# Uncharacterized protein (PF3D7_0728800) in Plasmodium falciparum

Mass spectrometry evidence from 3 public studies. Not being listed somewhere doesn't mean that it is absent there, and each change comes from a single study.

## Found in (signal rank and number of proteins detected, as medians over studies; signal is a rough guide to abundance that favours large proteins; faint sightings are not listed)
cultured cells: #1900 of 3800 (2 studies, 1400 to 2300)
asexual blood stage (Plasmodium falciparum with Homo sapiens): #2900 of 5900 (1 study)
gametocytes: #2700 of 4300 (1 study)